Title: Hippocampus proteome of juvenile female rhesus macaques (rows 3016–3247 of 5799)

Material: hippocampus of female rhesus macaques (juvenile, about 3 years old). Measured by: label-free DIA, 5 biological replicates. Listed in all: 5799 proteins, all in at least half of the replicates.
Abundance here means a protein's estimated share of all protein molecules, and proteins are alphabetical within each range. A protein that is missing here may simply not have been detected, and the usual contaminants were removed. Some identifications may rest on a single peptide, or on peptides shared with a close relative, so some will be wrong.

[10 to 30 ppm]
Gene or accession,Description
A0A1D5Q082,
A0A1D5Q4Q7,
A0A1D5Q5I4,
A0A1D5Q7G4,
A0A1D5Q847,
A0A1D5QA12,
A0A1D5QAC7,
A0A1D5QAW8,
A0A1D5QEX4,
A0A1D5QGH4,Protein scribble homolog
A0A1D5QH19,
A0A1D5QHB6,
A0A1D5QHR8,
A0A1D5QIE9,
A0A1D5QKD5,
A0A1D5QKS0,
A0A1D5QRK1,
A0A1D5QU61,
A0A1D5QUJ1,
A0A1D5QUQ5,
A0A1D5QV99,
A0A1D5QY10,
A0A1D5QZ11,
A0A1D5R1C2,
A0A1D5R4G0,
A0A1D5R8K1,
A0A1D5RCT4,
A0A1D5RIU6,
A0A1D5RK85,
ABRAXAS2,"Abraxas 2, BRISC complex subunit"
ACSS3,"Acyl-CoA synthetase short-chain family member 3, mitochondrial"
AKAP1,"A-kinase anchor protein 1, mitochondrial"
AKAP5,A-kinase anchoring protein 5
ARHGAP22,Rho GTPase activating protein 22
ARHGEF10,Rho guanine nucleotide exchange factor 10
ASTN1,Astrotactin 1
B4GAT1,"Beta-1,4-glucuronyltransferase 1"
BABAM2,BRISC and BRCA1-A complex member 2
BBOX1,Gamma-butyrobetaine dioxygenase
BCAM,Basal cell adhesion molecule
BIRC2,Baculoviral IAP repeat containing 2
BRAF,non-specific serine/threonine protein kinase
C11H12orf57,Protein C10
C12H2orf88,Small membrane A-kinase anchor protein
C19orf52,Translocase of inner mitochondrial membrane 29
C1H1orf43,Chromosome 1 C1orf43 homolog
C6orf154,Leucine-rich repeat-containing protein 73
C7orf28B,Vacuolar fusion protein CCZ1 homolog-like
CACNA1B,Voltage-dependent N-type calcium channel subunit alpha
CACNA1E,Voltage-dependent R-type calcium channel subunit alpha
CAND2,Cullin-associated NEDD8-dissociated protein 2 isoform 1
CCDC132,Coiled-coil domain-containing protein 132 isoform a
CCDC136,Coiled-coil domain containing 136
CCSAP,"Centriole, cilia and spindle associated protein"
CD82,Tetraspanin
CFAP410,Cilia- and flagella-associated protein 410
CHMP2A,Charged multivesicular body protein 2A
CKAP4,Cytoskeleton-associated protein 4
CLEC2L,C-type lectin domain family 2 member L
CLK3,dual-specificity kinase
CLSTN3,Calsyntenin-3
CLYBL,"Citramalyl-CoA lyase, mitochondrial"
CMC1,COX assembly mitochondrial protein
COL6A3,Collagen alpha-3(VI) chain
CPTP,Ceramide-1-phosphate transfer protein
DAG1,Dystroglycan 1
DBT,Dihydrolipoamide acetyltransferase component of pyruvate dehydrogenase complex
DCN,Decorin
DGKA,Diacylglycerol kinase
DGKI,Diacylglycerol kinase
DHCR7,7-dehydrocholesterol reductase
DHRS7B,Dehydrogenase/reductase SDR family member 7B
DOCK11,Dedicator of cytokinesis 11
DOCK3,Dedicator of cytokinesis protein 3
DYNLRB2,Dynein light chain roadblock-type 2
ECI2,Delta(3)-Delta(2)-enoyl-CoA isomerase
EEF1E1,Eukaryotic translation elongation factor 1 epsilon-1
EFL1,Elongation factor like GTPase 1
EGK_02467,Ubiquinol-cytochrome c chaperone domain-containing protein
EGK_03648,Letm1 RBD domain-containing protein
EGK_03797,Coenzyme Q-binding protein COQ10 START domain-containing protein
EGK_03838,"Methionine--tRNA ligase, cytoplasmic"
EGK_03995,"Rabenosyn, RAB effector"
EGK_05436,Exocyst complex component
EGK_06290,RRM domain-containing protein
EGK_08824,Phosphoinositide phospholipase C
EGK_09648,Phosphatidylinositol 3-kinase catalytic subunit type 3
EGK_12111,Phosphoinositide 3-kinase regulatory subunit 4
EGK_15318,mitogen-activated protein kinase kinase kinase
EGK_15403,Golgi-associated PDZ and coiled-coil motif-containing protein
EGK_18628,Ig-like domain-containing protein
EGK_18643,DLG associated protein 2
EIF3M,Eukaryotic translation initiation factor 3 subunit M
EXOC8,Exocyst complex component 8
EXOG,"Nuclease EXOG, mitochondrial"
F6QL03,
F6RF11,
F6TLR3,
F6U3G9,
F6ZWZ7,
F7BM73,
F7C0H2,
F7D7T3,
F7FLB4,
F7G7E9,
F7G8J6,
F7GVF3,
F7HH64,
F7HLH3,
F7HRB8,
FAF1,Fas associated factor 1
FAM177A1,Family with sequence similarity 177 member A1
FAM98B,Family with sequence similarity 98 member B
FLAD1,FAD synthase
FLNB,Filamin B
FXR1,RNA-binding protein FXR1
G7N8I5,
GABRB1,Gamma-aminobutyric acid receptor subunit beta-1
GAMT,Guanidinoacetate N-methyltransferase
GATM,Glycine amidinotransferase
GDF1,Growth differentiation factor 1
GGH,folate gamma-glutamyl hydrolase
GIGYF2,GRB10 interacting GYF protein 2
GNB4,G protein subunit beta 4
GUCY1A1,Guanylate cyclase soluble subunit alpha-1
GUF1,GTP binding elongation factor GUF1
H9FSK7,
HECW2,HECT-type E3 ubiquitin transferase
HEXB,Beta-hexosaminidase
HID1,HID1 domain containing
HIF1AN,Hypoxia-inducible factor 1-alpha inhibitor
HM13,Histocompatibility minor 13
HOOK3,Protein Hook homolog 3
HSPA13,Heat shock 70 kDa protein 13
HTRA1,Serine protease HTRA1
IGSF1,Immunoglobulin superfamily member 1
ILVBL,2-hydroxyacyl-CoA lyase 2
ISYNA1,Inositol-3-phosphate synthase 1
ITGB8,Integrin beta
IWS1,Protein IWS1 homolog
KCNA2,Potassium voltage-gated channel subfamily A member 2
LACTB2,Endoribonuclease LACTB2
LMO7,LIM domain only protein 7 isoform 2
LRRC40,Leucine-rich repeat-containing protein 40
LRRC8A,Volume-regulated anion channel subunit LRRC8A
LSM6,U6 snRNA-associated Sm-like protein LSm6
LYN,Tyrosine-protein kinase
MAP2K6,mitogen-activated protein kinase kinase
MAPK8IP3,C-Jun-amino-terminal kinase-interacting protein 3
MEAK7,MTOR-associated protein MEAK7
MECP2,Methyl-CpG-binding protein 2
MECR,"Enoyl-[acyl-carrier-protein] reductase, mitochondrial"
MEGF8,Multiple epidermal growth factor-like domains protein 8
MIPEP,Mitochondrial intermediate peptidase
MMS19,MMS19 nucleotide excision repair protein
MRE11,Double-strand break repair protein
MRPL14,Large ribosomal subunit protein uL14m
MRPL19,Large ribosomal subunit protein bL19m
MRPL50,Large ribosomal subunit protein mL50
MRPS34,"28S ribosomal protein S34, mitochondrial"
MTCP1NB,Cx9C motif-containing protein 4
MYL9,Myosin light chain 9
NAA15,"N-alpha-acetyltransferase 15, NatA auxiliary subunit"
NFU1,"NFU1 iron-sulfur cluster scaffold homolog, mitochondrial"
OSGEP,N(6)-L-threonylcarbamoyladenine synthase
PABPC5,Polyadenylate-binding protein 5
PACSIN2,ADP ribosylation factor GTPase activating protein 3
PBXIP1,Pre-B-cell leukemia transcription factor-interacting protein 1
PECR,Peroxisomal trans-2-enoyl-CoA reductase
PGM3,Phosphoacetylglucosamine mutase
PICALM,Phosphatidylinositol-binding clathrin assembly protein
PITPNM3,PITPNM family member 3
PLCL1,Phosphoinositide phospholipase C
PLPPR1,Phospholipid phosphatase-related protein type 1
PPAT,Amidophosphoribosyltransferase
PPCS,Phosphopantothenate--cysteine ligase
PPFIA4,PTPRF interacting protein alpha 4
PRCP,Lysosomal Pro-X carboxypeptidase
PTEN,"Phosphatidylinositol 3,4,5-trisphosphate 3-phosphatase and dual-specificity protein phosphatase PTEN"
PTPN5,protein-tyrosine-phosphatase
PUM1,Pumilio homolog 1
RAB24,Ras-related protein Rab-24
RAB3GAP1,Rab3 GTPase-activating protein catalytic subunit
RABGEF1,Rab5 GDP/GTP exchange factor
RALGAPA1,Ral GTPase activating protein catalytic subunit alpha 1
RAPGEF5,Rap guanine nucleotide exchange factor 5
RCC1,Regulator of chromosome condensation
RCN1,Reticulocalbin-1
RIT1,small monomeric GTPase
RNF141,RING finger protein 141
RPL8,Large ribosomal subunit protein uL2
SAFB,Scaffold attachment factor B
SCARB2,Scavenger receptor class B member 2
SCG5,Neuroendocrine protein 7B2
SCRN3,Secernin 3
SEC61G,Protein transport protein Sec61 subunit gamma
SEPTIN10,Septin 10
SF3A3,Splicing factor 3A subunit 3
SGSM1,Small G protein signaling modulator 1
SH2D5,SH2 domain-containing protein 5
SH3KBP1,SH3 domain-containing kinase-binding protein 1
SHC3,SHC-transforming protein 3
SLC22A17,Solute carrier family 22 member 17
SLC30A1,Uncharacterized protein
SLC35E3,Solute carrier family 35 member E3
SLC39A10,Solute carrier family 39 member 10
SLK,non-specific serine/threonine protein kinase
SMARCA1,"SWI/SNF related, matrix associated, actin dependent regulator of chromatin, subfamily a, member 1"
SNAPIN,SNARE-associated protein Snapin
SNX13,Sorting nexin 13
SORL1,Sortilin-related receptor
SPRYD7,SPRY domain-containing protein 7
SPTB,Spectrin beta chain
SRSF9,Serine/arginine-rich splicing factor 9
STAR,U6 snRNA-associated Sm-like protein LSm1
STARD3NL,MLN64 N-terminal domain homolog
SURF1,SURF1-like protein
TBC1D10B,TBC1 domain family member 10B
TFRC,Transferrin receptor protein 1
TMCO1,Calcium load-activated calcium channel
TOP2B,DNA topoisomerase 2
TP53BP2,Tumor protein p53 binding protein 2
TPD52L1,TPD52 like 1
TSFM,"Elongation factor Ts, mitochondrial"
TXNDC9,Thioredoxin domain-containing protein 9
UBAP2L,Ubiquitin associated protein 2 like
UBE3A,Ubiquitin-protein ligase E3A
USE1,Vesicle transport protein USE1
USP8,Ubiquitin carboxyl-terminal hydrolase 8
VAC14,Protein VAC14 homolog
VIPAS39,Spermatogenesis-defective protein 39 homolog
VPS25,Vacuolar protein-sorting-associated protein 25